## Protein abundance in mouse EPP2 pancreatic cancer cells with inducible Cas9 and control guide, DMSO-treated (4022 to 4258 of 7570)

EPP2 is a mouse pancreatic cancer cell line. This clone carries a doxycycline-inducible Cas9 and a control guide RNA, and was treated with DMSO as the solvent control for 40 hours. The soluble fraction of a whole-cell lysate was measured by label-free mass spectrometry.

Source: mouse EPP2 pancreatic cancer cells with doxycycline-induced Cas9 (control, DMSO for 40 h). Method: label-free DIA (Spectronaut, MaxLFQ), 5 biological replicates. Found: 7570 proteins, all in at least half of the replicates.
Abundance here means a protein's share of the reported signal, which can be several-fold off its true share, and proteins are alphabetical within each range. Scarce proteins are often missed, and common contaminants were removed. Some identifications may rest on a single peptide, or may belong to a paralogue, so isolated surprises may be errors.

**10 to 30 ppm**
gene_name	protein_name
Abitram	Protein Abitram
Abt1	Activator of basal transcription 1
Actr8	Actin-related protein 8
Aida	Axin interactor, dorsalization-associated protein
Aldh5a1	Succinate-semialdehyde dehydrogenase, mitochondrial
Ambra1	Activating molecule in BECN1-regulated autophagy protein 1
Ankrd13a	Ankyrin repeat domain-containing protein 13A
Ankrd52	Serine/threonine-protein phosphatase 6 regulatory ankyrin repeat subunit C
Apbb2	Amyloid beta precursor protein binding family B member 2
Arb2a	Cotranscriptional regulator ARB2A
Arid1b	AT-rich interactive domain-containing protein 1B
Arid5b	AT-rich interactive domain-containing protein 5B
Arln	Sarcoplasmic/endoplasmic reticulum calcium ATPase regulator ARLN
Armt1	Damage-control phosphatase ARMT1
Asah1	Acid ceramidase
Atg16l1	Autophagy-related protein 16-1
Atl1	Atlastin-1
Atox1	Copper transport protein ATOX1
Atp1b1	Sodium/potassium-transporting ATPase subunit beta-1
Aup1	Lipid droplet-regulating VLDL assembly factor AUP1
B2m	Beta-2-microglobulin
B3glct	Beta-1,3-glucosyltransferase
B4galt1	Beta-1,4-galactosyltransferase 1
Bpnt2	Golgi-resident adenosine 3',5'-bisphosphate 3'-phosphatase
Brms1l	Breast cancer metastasis-suppressor 1-like protein
Calcoco1	Calcium-binding and coiled-coil domain-containing protein 1
Camk1d	Calcium/calmodulin-dependent protein kinase type 1D
Casc3	Protein CASC3
Casp2	Caspase-2
Ccdc12	Coiled-coil domain-containing protein 12
Ccdc134	Coiled-coil domain-containing protein 134
Ccdc167	Coiled-coil domain-containing protein 167
Ccnb2	G2/mitotic-specific cyclin-B2
Ccnt1	Cyclin-T1
Cdca3	Cell division cycle-associated protein 3
Cdk17	Cyclin-dependent kinase 17
Cdkal1	Threonylcarbamoyladenosine tRNA methylthiotransferase
Cep290	Centrosomal protein of 290 kDa
Chd1l	Chromodomain-helicase-DNA-binding protein 1-like
Chek2	Serine/threonine-protein kinase Chk2
Chmp1b1	Charged multivesicular body protein 1B1
Chmp2b	Charged multivesicular body protein 2b
Chmp6	Charged multivesicular body protein 6
Chuk	Inhibitor of nuclear factor kappa-B kinase subunit alpha
Cisd1	CDGSH iron-sulfur domain-containing protein 1
Cog6	Conserved oligomeric Golgi complex subunit 6
Commd5	COMM domain-containing protein 5
Csad	Cysteine sulfinic acid decarboxylase
Cyld	Ubiquitin carboxyl-terminal hydrolase CYLD
Dcp1a	mRNA-decapping enzyme 1A
Dda1	DET1- and DDB1-associated protein 1
Ddhd2	Triacylglycerol hydrolase DDHD2
Desi2	Deubiquitinase DESI2
Dhx57	Putative ATP-dependent RNA helicase DHX57
Dnajc15	DnaJ homolog subfamily C member 15
Dstyk	Dual serine/threonine and tyrosine protein kinase
Dusp6	Dual specificity protein phosphatase 6
Dym	Dymeclin
Edem3	ER degradation-enhancing alpha-mannosidase-like protein 3
Eef1akmt2	EEF1A lysine methyltransferase 2
Ehmt1	Histone-lysine N-methyltransferase EHMT1
Eif4e2	Eukaryotic translation initiation factor 4E type 2
Eif4enif1	Eukaryotic translation initiation factor 4E transporter
Emb	Embigin
Emc3	ER membrane protein complex subunit 3
ENSEMBL:ENSBTAP00000024466	taurus) 44 kDa protein
Erlin1	Erlin-1
Erlin2	Erlin-2
Exoc6	Exocyst complex component 6
Fadd	FAS-associated death domain protein
Fahd1	Oxaloacetate tautomerase FAHD1, mitochondrial
Faim	Fas apoptotic inhibitory molecule 1
Fastkd5	FAST kinase domain-containing protein 5, mitochondrial
Fbxl18	F-box and leucine-rich repeat protein 18
Fcho2	F-BAR domain only protein 2
Fosl2	Fos-related antigen 2
Frmd8	FERM domain-containing protein 8
Fut11	GDP-fucose protein O-fucosyltransferase 4
Gfm2	Ribosome-releasing factor 2, mitochondrial
Gle1	mRNA export factor GLE1
Glrx	Glutaredoxin-1
Gng5	Guanine nucleotide-binding protein G(I)/G(S)/G(O) subunit gamma-5
Gstz1	Maleylacetoacetate isomerase
Hdac6	Protein deacetylase HDAC6
Helb	DNA helicase B
Hif1an	Hypoxia-inducible factor 1-alpha inhibitor
Hmox1	Heme oxygenase 1
Ibtk	Inhibitor of Bruton tyrosine kinase
Igf1r	Insulin-like growth factor 1 receptor
Ikbkb	Inhibitor of nuclear factor kappa-B kinase subunit beta
Ints14	Integrator complex subunit 14
Iqsec2	IQ motif and SEC7 domain-containing protein 2
Itsn2	Intersectin-2
Jund	Transcription factor JunD
Kif1c	Kinesin-like protein KIF1C
Kifap3	Kinesin-associated protein 3
Klhdc2	Kelch domain-containing protein 2
Knop1	Lysine-rich nucleolar protein 1
Kras	GTPase KRas
Kri1	Protein KRI1 homolog
L3mbtl2	Lethal(3)malignant brain tumor-like protein 2
Limch1	LIM and calponin homology domains-containing protein 1
Lmo7	LIM domain only 7
Lonp2	Lon protease homolog 2, peroxisomal
Lpcat4	Lysophospholipid acyltransferase LPCAT4
Lrp8	Low-density lipoprotein receptor-related protein 8
Lrrc57	Leucine-rich repeat-containing protein 57
Ltbp1	Latent-transforming growth factor beta-binding protein 1
Lyplal1	Lysophospholipase-like protein 1
Lzic	Protein LZIC
Map3k4	Mitogen-activated protein kinase kinase kinase 4
Map3k7	Mitogen-activated protein kinase kinase kinase 7
Mapk10	Mitogen-activated protein kinase 10
Mastl	Serine/threonine-protein kinase greatwall
Mcat	Malonyl-CoA-acyl carrier protein transacylase, mitochondrial
Mcu	Calcium uniporter protein, mitochondrial
Mcub	Calcium uniporter regulatory subunit MCUb, mitochondrial
Med20	Mediator of RNA polymerase II transcription subunit 20
Med27	Mediator of RNA polymerase II transcription subunit 27
Mfn1	Mitofusin-1
Mical2	[F-actin]-monooxygenase MICAL2
Mien1	Migration and invasion enhancer 1
Mmgt1	ER membrane protein complex subunit 5
Mospd2	Motile sperm domain-containing protein 2
Mrpl32	Large ribosomal subunit protein bL32m
Mrpl50	Large ribosomal subunit protein mL50
Mtcl1	Microtubule cross-linking factor 1
Mtmr4	Phosphatidylinositol-3,5-bisphosphate 3-phosphatase MTMR4
Mvk	Mevalonate kinase
Mycbp	c-Myc-binding protein
Myo18a	Unconventional myosin-XVIIIa
Mzt2	Mitotic-spindle organizing protein 2
Nde1	Nuclear distribution protein nudE homolog 1
Ndufab1	Acyl carrier protein, mitochondrial
Ndufb4	NADH dehydrogenase [ubiquinone] 1 beta subcomplex subunit 4
Ndufs8	NADH dehydrogenase [ubiquinone] iron-sulfur protein 8, mitochondrial
Nf1	Neurofibromin
Nfkbib	NF-kappa-B inhibitor beta
Nuf2	Kinetochore protein Nuf2
Obi1	ORC ubiquitin ligase 1
Ostc	Oligosaccharyltransferase complex subunit OSTC
Paip2	Polyadenylate-binding protein-interacting protein 2
Pank4	4'-phosphopantetheine phosphatase
Paxbp1	PAX3- and PAX7-binding protein 1
Pbx1	Pre-B-cell leukemia transcription factor 1
Pc	Pyruvate carboxylase, mitochondrial
Pcf11	Pre-mRNA cleavage complex 2 protein Pcf11
Pfdn4	Prefoldin subunit 4
Pi4ka	Phosphatidylinositol 4-kinase alpha
Pip4k2b	Phosphatidylinositol 5-phosphate 4-kinase type-2 beta
Pisd	Phosphatidylserine decarboxylase proenzyme, mitochondrial
Pithd1	PITH domain-containing protein 1
Pms1	PMS1 homolog 1, mismatch repair system component
Pon2	Serum paraoxonase/arylesterase 2
Ppp1r21	Protein phosphatase 1 regulatory subunit 21
Prrc1	Protein PRRC1
Ptar1	Protein prenyltransferase alpha subunit repeat containing 1
Pus7l	Pseudouridylate synthase PUS7L
Q3UPC7	Uncharacterized protein KIAA0825 homolog
Q91V76	Ester hydrolase C11orf54 homolog
Rab33b	Ras-related protein Rab-33B
Rad9a	Cell cycle checkpoint control protein RAD9A
Ralgapb	Ral GTPase-activating protein subunit beta
Ralgps2	Ras-specific guanine nucleotide-releasing factor RalGPS2
Raph1	Ras association (RalGDS/AF-6) and pleckstrin homology domains 1
Rbm15b	Putative RNA-binding protein 15B
Reep4	Receptor expression-enhancing protein 4
Reep5	Receptor expression-enhancing protein 5
Rnf31	E3 ubiquitin-protein ligase RNF31
Rpp14	Ribonuclease P protein subunit p14
Rps6ka2	Ribosomal protein S6 kinase alpha-2
Rufy1	RUN and FYVE domain-containing protein 1
Sap30	Histone deacetylase complex subunit SAP30
Scnm1	Sodium channel modifier 1
Sh3bp4	SH3 domain-binding protein 4
Sipa1l2	Signal-induced proliferation-associated 1-like protein 2
Sirt1	NAD-dependent protein deacetylase sirtuin-1
Slc25a10	Mitochondrial dicarboxylate carrier
Slmap	Sarcolemmal membrane-associated protein
Smarcd3	SWI/SNF-related matrix-associated actin-dependent regulator of chromatin subfamily D member 3
Smg1	Serine/threonine-protein kinase SMG1
Smg5	Nonsense-mediated mRNA decay factor SMG5
Snx24	Sorting nexin-24
Snx7	Sorting nexin-7
Spast	Spastin
Srfbp1	Serum response factor-binding protein 1
Stx4	Syntaxin-4
Suox	Sulfite oxidase, mitochondrial
Taok3	Serine/threonine-protein kinase TAO3
Tarbp2	RISC-loading complex subunit TARBP2
Tatdn1	Deoxyribonuclease TATDN1
Tbpl1	TATA box-binding protein-like 1
Tcf20	Transcription factor 20
Tcf3	Transcription factor E2-alpha
Tesl1	Testin
Timm21	Mitochondrial import inner membrane translocase subunit Tim21
Timm9	Mitochondrial import inner membrane translocase subunit Tim9
Tlk2	Serine/threonine-protein kinase tousled-like 2
Tmco6	Transmembrane and coiled-coil domain-containing protein 6
Tmed1	Transmembrane emp24 domain-containing protein 1
Tram1	Translocating chain-associated membrane protein 1
Trappc13	Trafficking protein particle complex subunit 13
Trappc2l	Trafficking protein particle complex subunit 2-like protein
Trim3	Tripartite motif-containing protein 3
Trip4	Activating signal cointegrator 1
Trmt1l	tRNA (guanine(27)-N(2))-dimethyltransferase
Tspan4	Tetraspanin-4
Ttc1	Tetratricopeptide repeat protein 1
Tulp3	Tubby-related protein 3
Tyw1	S-adenosyl-L-methionine-dependent tRNA 4-demethylwyosine synthase TYW1
Ube2f	NEDD8-conjugating enzyme UBE2F
Ube2g2	Ubiquitin-conjugating enzyme E2 G2
Ube3d	E3 ubiquitin-protein ligase E3D
Ubl7	Ubiquitin-like protein 7
Ubp1	Upstream-binding protein 1
Ubr7	Putative E3 ubiquitin-protein ligase UBR7
Uprt	Uracil phosphoribosyltransferase homolog
Uqcc1	Ubiquinol-cytochrome c reductase complex assembly factor 1
Urgcp	Up-regulator of cell proliferation
Usf1	Upstream stimulatory factor 1
Usp16	Ubiquitin carboxyl-terminal hydrolase 16
Usp34	Ubiquitin carboxyl-terminal hydrolase 34
Vps33b	Vacuolar protein sorting-associated protein 33B
Vps39	Vam6/Vps39-like protein
Wasf1	Actin-binding protein WASF1
Wbp4	WW domain-binding protein 4
Wdr54	WD repeat-containing protein 54
Xpo6	Exportin-6
Yeats2	YEATS domain-containing protein 2
Yif1b	Protein YIF1B
Ythdc2	3'-5' RNA helicase YTHDC2
Zeb1	Zinc finger E-box-binding homeobox 1
Zfp871	Zinc finger protein 871
Zmym1	Zinc finger, MYM domain containing 1
Znf609	Zinc finger protein 609
Znf687	Zinc finger protein 687
Zyg11b	Protein zyg-11 homolog B